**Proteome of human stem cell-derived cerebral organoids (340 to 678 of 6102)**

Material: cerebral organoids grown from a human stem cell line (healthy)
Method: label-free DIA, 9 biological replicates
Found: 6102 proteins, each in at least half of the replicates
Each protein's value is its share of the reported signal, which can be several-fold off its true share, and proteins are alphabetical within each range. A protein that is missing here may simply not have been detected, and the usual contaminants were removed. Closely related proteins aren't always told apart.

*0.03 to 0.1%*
gene_name	protein_id	description
ACAA2	P42765	3-ketoacyl-CoA thiolase, mitochondrial
ACADVL	P49748	Very long-chain specific acyl-CoA dehydrogenase, mitochondrial
ACTR2	P61160	Actin-related protein 2
ADD3	Q9UEY8	Gamma-adducin
AGL	P35573	Glycogen debranching enzyme
ALDH1L1	O75891	Cytosolic 10-formyltetrahydrofolate dehydrogenase
ALDH4A1	P30038	Delta-1-pyrroline-5-carboxylate dehydrogenase, mitochondrial
ALYREF	Q86V81	THO complex subunit 4
AMPD2	Q01433	AMP deaminase 2
ARPC1A	Q92747	Actin-related protein 2/3 complex subunit 1A
ARPC2	O15144	Actin-related protein 2/3 complex subunit 2
ATIC	P31939	Bifunctional purine biosynthesis protein ATIC
ATP6V1B2	P21281	V-type proton ATPase subunit B, brain isoform
BCLAF1	Q9NYF8	Bcl-2-associated transcription factor 1
BDH2	Q9BUT1	Dehydrogenase/reductase SDR family member 6
BLVRB	P30043	Flavin reductase (NADPH)
CCT3	P49368	T-complex protein 1 subunit gamma
CCT7	Q99832	T-complex protein 1 subunit eta
CLTA	P09496	Clathrin light chain A
CLTCL1/CLTC	P53675	Clathrin heavy chain 2
COL1A1	P02452	Collagen alpha-1(I) chain
COPB2	P35606	Coatomer subunit beta'
CRIP2	P52943	Cysteine-rich protein 2
CRYAB	P02511	Alpha-crystallin B chain
CSNK2A1	P68400	Casein kinase II subunit alpha
CTPS2	Q9NRF8	CTP synthase 2
CTSB	P07858	Cathepsin B
CYCS	P99999	Cytochrome c
DDAH2	O95865	Putative hydrolase DDAH2
DDX39B	Q13838	Spliceosome RNA helicase DDX39B
DEK	P35659	Protein DEK
DHX15	O43143	ATP-dependent RNA helicase DHX15
DPP3	Q9NY33	Dipeptidyl peptidase 3
ECHS1	P30084	Enoyl-CoA hydratase, mitochondrial
EIF4B	P23588	Eukaryotic translation initiation factor 4B
EIF4H	Q15056	Eukaryotic translation initiation factor 4H
ETFB	P38117	Electron transfer flavoprotein subunit beta
FARSB	Q9NSD9	Phenylalanine--tRNA ligase beta subunit
FKBP2	P26885	Peptidyl-prolyl cis-trans isomerase FKBP2
FKBP3	Q00688	Peptidyl-prolyl cis-trans isomerase FKBP3
FRZB	Q92765	Secreted frizzled-related protein 3
GAA	P10253	Lysosomal alpha-glucosidase
GALNS	P34059	N-acetylgalactosamine-6-sulfatase
GARS1	P41250	Glycine--tRNA ligase
GNAI2	P04899	Guanine nucleotide-binding protein G(i) subunit alpha-2
GNAO1	P09471	Guanine nucleotide-binding protein G(o) subunit alpha
GSTM3	P21266	Glutathione S-transferase Mu 3
GUSB	P08236	Beta-glucuronidase
H1-10	Q92522	Histone H1.10
H2AZ1/H2AZ2	P0C0S5	Histone H2A.Z
HNRNPAB	Q99729	Heterogeneous nuclear ribonucleoprotein A/B
HNRNPH1	P31943	Heterogeneous nuclear ribonucleoprotein H
HNRNPL	P14866	Heterogeneous nuclear ribonucleoprotein L
HPRT1	P00492	Hypoxanthine-guanine phosphoribosyltransferase
HSD17B10	Q99714	3-hydroxyacyl-CoA dehydrogenase type-2
HSPH1	Q92598	Heat shock protein 105 kDa
LANCL1	O43813	Glutathione S-transferase LANCL1
LMNB1	P20700	Lamin-B1
MARCKSL1	P49006	MARCKS-related protein
MECP2	P51608	Methyl-CpG-binding protein 2
MTHFD1	P11586	C-1-tetrahydrofolate synthase, cytoplasmic
MTPN	P58546	Myotrophin
NAGK	Q9UJ70	N-acetyl-D-glucosamine kinase
NAMPT	P43490	Nicotinamide phosphoribosyltransferase
NCAM1	P13591	Neural cell adhesion molecule 1
NIPSNAP2	O75323	Protein NipSnap homolog 2
NIT1	Q86X76	Deaminated glutathione amidase
OAT	P04181	Ornithine aminotransferase, mitochondrial
OGDH	Q02218	2-oxoglutarate dehydrogenase complex component E1
OXCT1	P55809	Succinyl-CoA:3-ketoacid coenzyme A transferase 1, mitochondrial
PAFAH1B3	Q15102	Platelet-activating factor acetylhydrolase IB subunit alpha1
PDHB	P11177	Pyruvate dehydrogenase E1 component subunit beta, mitochondrial
PDIA6	Q15084	Protein disulfide-isomerase A6
PDXK	O00764	Pyridoxal kinase
PEA15	Q15121	Astrocytic phosphoprotein PEA-15
PEPD	P12955	Xaa-Pro dipeptidase
PHYKPL	Q8IUZ5	5-phosphohydroxy-L-lysine phospho-lyase
PLD3	Q8IV08	5'-3' exonuclease PLD3
PLOD3	O60568	Multifunctional procollagen lysine hydroxylase and glycosyltransferase LH3
PPP2CB/PPP2CA	P62714	Serine/threonine-protein phosphatase 2A catalytic subunit beta isoform
PREP	P48147	Prolyl endopeptidase
PRMT5	O14744	Protein arginine N-methyltransferase 5
PSMA2	P25787	Proteasome subunit alpha type-2
PSMA3	P25788	Proteasome subunit alpha type-3
PSMB4	P28070	Proteasome subunit beta type-4
PSMB6	P28072	Proteasome subunit beta type-6
PSMC1	P62191	26S proteasome regulatory subunit 4
PSMD2	Q13200	26S proteasome non-ATPase regulatory subunit 2
PYGM	P11217	Glycogen phosphorylase, muscle form
QDPR	P09417	Dihydropteridine reductase
RAC2/RAC3/RAC1	P15153	Ras-related C3 botulinum toxin substrate 2
RANBP1	P43487	Ran-specific GTPase-activating protein
RNPEP	Q9H4A4	Aminopeptidase B
RPL12	P30050	Large ribosomal subunit protein uL11
RPL15	P61313	Large ribosomal subunit protein eL15
RPL18	Q07020	Large ribosomal subunit protein eL18
RPL29	P47914	Large ribosomal subunit protein eL29
RPL30	P62888	Large ribosomal subunit protein eL30
RPL6	Q02878	Large ribosomal subunit protein eL6
SAFB	Q15424	Scaffold attachment factor B1
SARS1	P49591	Serine--tRNA ligase, cytoplasmic
SET	Q01105	Protein SET
SF3B2	Q13435	Splicing factor 3B subunit 2
SF3B3	Q15393	Splicing factor 3B subunit 3
SGTA	O43765	Small glutamine-rich tetratricopeptide repeat-containing protein alpha
SIAE	Q9HAT2	Sialate O-acetylesterase
SNRPB/SNRPN	P14678	Small nuclear ribonucleoprotein-associated proteins B and B'
SNRPD3	P62318	Small nuclear ribonucleoprotein Sm D3
SOD3	P08294	Extracellular superoxide dismutase [Cu-Zn]
SPARCL1	Q14515	SPARC-like protein 1
SRI	P30626	Sorcin
SRP14	P37108	Signal recognition particle 14 kDa protein
SRSF6	Q13247	Serine/arginine-rich splicing factor 6
TARS1	P26639	Threonine--tRNA ligase 1, cytoplasmic
TPM4	P67936	Tropomyosin alpha-4 chain
TPPP3	Q9BW30	Tubulin polymerization-promoting protein family member 3
TPT1	P13693	Translationally-controlled tumor protein
TUFM	P49411	Elongation factor Tu, mitochondrial
TXNL1	O43396	Thioredoxin-like protein 1
UBA2	Q9UBT2	SUMO-activating enzyme subunit 2
VAT1	Q99536	Synaptic vesicle membrane protein VAT-1 homolog
VCL	P18206	Vinculin
VPS26A	O75436	Vacuolar protein sorting-associated protein 26A
XPNPEP3	Q9NQH7	Xaa-Pro aminopeptidase 3
ZYX	Q15942	Zyxin

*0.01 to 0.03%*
gene	accession	name
ACADM	P11310	Medium-chain specific acyl-CoA dehydrogenase, mitochondrial
ACIN1	Q9UKV3	Apoptotic chromatin condensation inducer in the nucleus
ACOX1	Q15067	Peroxisomal acyl-coenzyme A oxidase 1
ACTN4	O43707	Alpha-actinin-4
ACTR1A	P61163	Alpha-centractin
ADD2	P35612	Beta-adducin
AK2	P54819	Adenylate kinase 2, mitochondrial
AKR7A2	O43488	Aflatoxin B1 aldehyde reductase member 2
ANP32E	Q9BTT0	Acidic leucine-rich nuclear phosphoprotein 32 family member E
ANXA4	P09525	Annexin A4
APC2	O95996	Adenomatous polyposis coli protein 2
APP	P05067	Amyloid-beta precursor protein
APRT	P07741	Adenine phosphoribosyltransferase
ARHGDIA	P52565	Rho GDP-dissociation inhibitor 1
ARL3	P36405	ADP-ribosylation factor-like protein 3
ARPC5	O15511	Actin-related protein 2/3 complex subunit 5
ARSB	P15848	Arylsulfatase B
ASAH1	Q13510	Acid ceramidase
B3GLCT	Q6Y288	Beta-1,3-glucosyltransferase
BCAT2	O15382	Branched-chain-amino-acid aminotransferase, mitochondrial
BUB3	O43684	Mitotic checkpoint protein BUB3
C1QTNF5	Q9BXJ0	Complement C1q tumor necrosis factor-related protein 5
CALB2	P22676	Calretinin
CANX	P27824	Calnexin
CAPRIN1	Q14444	Caprin-1
CAPS	Q13938	Calcyphosin
CAST	P20810	Calpastatin
CCT5	P48643	T-complex protein 1 subunit epsilon
CCT8	P50990	T-complex protein 1 subunit theta
CENPV	Q7Z7K6	Centromere protein V
CENPVL3	A0A0U1RRI6	Centromere protein V-like protein 3
CFL2	Q9Y281	Cofilin-2
CKMT1A	P12532	Creatine kinase U-type, mitochondrial
CLIP2	Q9UDT6	CAP-Gly domain-containing linker protein 2
CMBL	Q96DG6	Carboxymethylenebutenolidase homolog
COL3A1	P02461	Collagen alpha-1(III) chain
CORO1C	Q9ULV4	Coronin-1C
CPOX	P36551	Oxygen-dependent coproporphyrinogen-III oxidase, mitochondrial
CPSF6	Q16630	Cleavage and polyadenylation specificity factor subunit 6
CPVL	Q9H3G5	Probable serine carboxypeptidase CPVL
CRABP1	P29762	Cellular retinoic acid-binding protein 1
CRAT	P43155	Carnitine O-acetyltransferase
CRKL	P46109	Crk-like protein
CRYL1	Q9Y2S2	Lambda-crystallin homolog
CTBP1	Q13363	C-terminal-binding protein 1
CTTN	Q14247	Src substrate cortactin
DBNL	Q9UJU6	Drebrin-like protein
DCLK1	O15075	Serine/threonine-protein kinase DCLK1
DCN	P07585	Decorin
DDT	P30046	D-dopachrome decarboxylase
DDX17	Q92841	Probable ATP-dependent RNA helicase DDX17
DENR	O43583	Density-regulated protein
DNAJB11	Q9UBS4	DnaJ homolog subfamily B member 11
DSTN	P60981	Destrin
DYNC1I2	Q13409	Cytoplasmic dynein 1 intermediate chain 2
EEF1B2	P24534	Elongation factor 1-beta
EEF1D	P29692	Elongation factor 1-delta
EEF1G	P26641	Elongation factor 1-gamma
EIF5	P55010	Eukaryotic translation initiation factor 5
EPDR1	Q9UM22	Mammalian ependymin-related protein 1
ERC2/ERC1	O15083	ERC protein 2
ERO1A	Q96HE7	ERO1-like protein alpha
ETFA	P13804	Electron transfer flavoprotein subunit alpha, mitochondrial
FABP5	Q01469	Fatty acid-binding protein 5
FAM83B	Q5T0W9	Protein FAM83B
FBXO2	Q9UK22	F-box only protein 2
FDPS	P14324	Farnesyl pyrophosphate synthase
FLNB	O75369	Filamin-B
FN3K	Q9H479	Fructosamine-3-kinase
FUBP3	Q96I24	Far upstream element-binding protein 3
GATD3	P0DPI2	Glutamine amidotransferase-like class 1 domain-containing protein 3, mitochondrial
GBE1	Q04446	1,4-alpha-glucan-branching enzyme
GLB1	P16278	Beta-galactosidase
GNB1	P62873	Guanine nucleotide-binding protein G(I)/G(S)/G(T) subunit beta-1
GPNMB	Q14956	Transmembrane glycoprotein NMB
GRHPR	Q9UBQ7	Glyoxylate reductase/hydroxypyruvate reductase
GSTM2	P28161	Glutathione S-transferase Mu 2
GSTO1	P78417	Glutathione S-transferase omega-1
GYS1	P13807	Glycogen [starch] synthase, muscle
H1-3	P16402	Histone H1.3
HADHB	P55084	Trifunctional enzyme subunit beta, mitochondrial
HAGH	Q16775	Hydroxyacylglutathione hydrolase, mitochondrial
HARS1	P12081	Histidine--tRNA ligase, cytoplasmic
HDGFL2	Q7Z4V5	Hepatoma-derived growth factor-related protein 2
HDGFL3	Q9Y3E1	Hepatoma-derived growth factor-related protein 3
HIBCH	Q6NVY1	3-hydroxyisobutyryl-CoA hydrolase, mitochondrial
HMGB3	O15347	High mobility group protein B3
HMGCS1	Q01581	Hydroxymethylglutaryl-CoA synthase, cytoplasmic
HNRNPF	P52597	Heterogeneous nuclear ribonucleoprotein F
HNRNPM	P52272	Heterogeneous nuclear ribonucleoprotein M
HNRNPUL1	Q9BUJ2	Heterogeneous nuclear ribonucleoprotein U-like protein 1
HNRNPUL2	Q1KMD3	Heterogeneous nuclear ribonucleoprotein U-like protein 2
HP1BP3	Q5SSJ5	Heterochromatin protein 1-binding protein 3
HSPA4L	O95757	Heat shock 70 kDa protein 4L
IARS2	Q9NSE4	Isoleucine--tRNA ligase, mitochondrial
IDH3A	P50213	Isocitrate dehydrogenase [NAD] subunit alpha, mitochondrial
IDUA	P35475	Alpha-L-iduronidase
IVD	P26440	Isovaleryl-CoA dehydrogenase, mitochondrial
KARS1	Q15046	Lysine--tRNA ligase
KLC1	Q07866	Kinesin light chain 1
KRT8	P05787	Keratin, type II cytoskeletal 8
LAMP2	P13473	Lysosome-associated membrane glycoprotein 2
LRP1	Q07954	Prolow-density lipoprotein receptor-related protein 1
LRPAP1	P30533	Alpha-2-macroglobulin receptor-associated protein
MAN2B1	O00754	Lysosomal alpha-mannosidase
MAP1A	P78559	Microtubule-associated protein 1A
MAP1LC3A	Q9H492	Microtubule-associated protein 1 light chain 3 alpha
MAP6	Q96JE9	Microtubule-associated protein 6
MAPRE1	Q15691	Microtubule-associated protein RP/EB family member 1
MAT2A	P31153	S-adenosylmethionine synthase isoform type-2
ME2	P23368	NAD-dependent malic enzyme, mitochondrial
MPI	P34949	Mannose-6-phosphate isomerase
MVD	P53602	Diphosphomevalonate decarboxylase
MYG1	Q9HB07	MYG1 exonuclease
MYH10	P35580	Myosin-10
MYL12B/MYL12A	O14950	Myosin regulatory light chain 12B
NACA	E9PAV3	Nascent polypeptide-associated complex subunit alpha, muscle-specific form
NAGLU	P54802	Alpha-N-acetylglucosaminidase
NAXE	Q8NCW5	NAD(P)H-hydrate epimerase
NIF3L1	Q9GZT8	NIF3-like protein 1
NIPSNAP1	Q9BPW8	Protein NipSnap homolog 1
NIPSNAP3A	Q9UFN0	Protein NipSnap homolog 3A
NSFL1C	Q9UNZ2	NSFL1 cofactor p47
NUCB2	P80303	Nucleobindin-2
PABPN1	Q86U42	Polyadenylate-binding protein 2
PCBD1	P61457	Pterin-4-alpha-carbinolamine dehydratase
PCCA	P05165	Propionyl-CoA carboxylase alpha chain, mitochondrial
PCCB	P05166	Propionyl-CoA carboxylase beta chain, mitochondrial
PDAP1	Q13442	28 kDa heat- and acid-stable phosphoprotein
PDHA1	P08559	Pyruvate dehydrogenase E1 component subunit alpha, somatic form, mitochondrial
PDIA5	Q14554	Protein disulfide-isomerase A5
PGM1	P36871	Phosphoglucomutase-1
PHGDH	O43175	D-3-phosphoglycerate dehydrogenase
PHPT1	Q9NRX4	14 kDa phosphohistidine phosphatase
PITHD1	Q9GZP4	PITH domain-containing protein 1
PLBD2	Q8NHP8	Putative phospholipase B-like 2
PLOD1	Q02809	Procollagen-lysine,2-oxoglutarate 5-dioxygenase 1
PPAT	Q06203	Amidophosphoribosyltransferase
PPIF	P30405	Peptidyl-prolyl cis-trans isomerase F, mitochondrial
PPP1CB	P62140	Serine/threonine-protein phosphatase PP1-beta catalytic subunit
PPP1CC/PPP1CA/PPP1CB	P36873	Serine/threonine-protein phosphatase PP1-gamma catalytic subunit
PPP5C	P53041	Serine/threonine-protein phosphatase 5
PRKAR2A	P13861	cAMP-dependent protein kinase type II-alpha regulatory subunit
PRMT1	Q99873	Protein arginine N-methyltransferase 1
PSMA5	P28066	Proteasome subunit alpha type-5
PSMB1	P20618	Proteasome subunit beta type-1
PSMB3	P49720	Proteasome subunit beta type-3
PSMB5	P28074	Proteasome subunit beta type-5
PSMC2	P35998	26S proteasome regulatory subunit 7
PSMC4	P43686	26S proteasome regulatory subunit 6B
PSMC5	P62195	26S proteasome regulatory subunit 8
PSMC6	P62333	26S proteasome regulatory subunit 10B
PSMD11	O00231	26S proteasome non-ATPase regulatory subunit 11
PSMD4	P55036	26S proteasome non-ATPase regulatory subunit 4
PSPC1	Q8WXF1	Paraspeckle component 1
PTMS	P20962	Parathymosin
PUF60	Q9UHX1	Poly(U)-binding-splicing factor PUF60
RAB11B	Q15907	Ras-related protein Rab-11B
RAB7A	P51149	Ras-related protein Rab-7a
RBBP4/RBBP7	Q09028	Histone-binding protein RBBP4
RCC2	Q9P258	Protein RCC2
RPL11	P62913	Large ribosomal subunit protein uL5
RPL18A	Q02543	Large ribosomal subunit protein eL20
RPL27	P61353	Large ribosomal subunit protein eL27
RPL34	P49207	Large ribosomal subunit protein eL34
RPL35A	P18077	Large ribosomal subunit protein eL33
RPS10	P46783	Small ribosomal subunit protein eS10
RPS21	P63220	Small ribosomal subunit protein eS21
RPS28	P62857	Small ribosomal subunit protein eS28
RRBP1	Q9P2E9	Ribosome-binding protein 1
RTCB	Q9Y3I0	RNA-splicing ligase RtcB homolog
RTN4	Q9NQC3	Reticulon-4
RUVBL2	Q9Y230	RuvB-like 2
S100B	P04271	Protein S100-B
SARNP	P82979	SAP domain-containing ribonucleoprotein
SDHA	P31040	Succinate dehydrogenase [ubiquinone] flavoprotein subunit, mitochondrial
SEPTIN11	Q9NVA2	Septin-11
SEPTIN3	Q9UH03	Neuronal-specific septin-3
SF1	Q15637	Splicing factor 1
SH3BGRL	O75368	Adapter SH3BGRL
SH3BGRL3	Q9H299	SH3 domain-binding glutamic acid-rich-like protein 3
SH3GL1	Q99961	Endophilin-A2
SKP1	P63208	S-phase kinase-associated protein 1
SMS	P52788	Spermine synthase
SNRPD1	P62314	Small nuclear ribonucleoprotein Sm D1
SNRPE	P62304	Small nuclear ribonucleoprotein E
SNRPGP15/SNRPG	A8MWD9	Putative small nuclear ribonucleoprotein G-like protein 15
SPARC	P09486	SPARC
SRSF11	Q05519	Serine/arginine-rich splicing factor 11
SRSF4	Q08170	Serine/arginine-rich splicing factor 4
SSBP1	Q04837	Single-stranded DNA-binding protein, mitochondrial
SUCLG1	P53597	Succinate--CoA ligase [ADP/GDP-forming] subunit alpha, mitochondrial
TAGLN2	P37802	Transgelin-2
TAGLN3	Q9UI15	Transgelin-3
TBCA	O75347	Tubulin-specific chaperone A
TCEAL6/TCEAL3	Q6IPX3	Transcription elongation factor A protein-like 6
TCP1	P17987	T-complex protein 1 subunit alpha
TFAM	Q00059	Transcription factor A, mitochondrial
TFG	Q92734	Protein TFG
THOP1	P52888	Thimet oligopeptidase
THRAP3	Q9Y2W1	Thyroid hormone receptor-associated protein 3
TOP1	P11387	DNA topoisomerase 1
TPR	P12270	Nucleoprotein TPR
TXNRD1	Q16881	Thioredoxin reductase 1, cytoplasmic
U2AF1	Q01081	Splicing factor U2AF 35 kDa subunit
U2AF2	P26368	Splicing factor U2AF 65 kDa subunit
UBE2L3	P68036	Ubiquitin-conjugating enzyme E2 L3
UBTF	P17480	Nucleolar transcription factor 1
VTA1	Q9NP79	Vacuolar protein sorting-associated protein VTA1 homolog
YARS1	P54577	Tyrosine--tRNA ligase, cytoplasmic
YBX1	P67809	Y-box-binding protein 1
YWHAH	Q04917	14-3-3 protein eta
ZNF207	O43670	BUB3-interacting and GLEBS motif-containing protein ZNF207
ZRANB2	O95218	Zinc finger Ran-binding domain-containing protein 2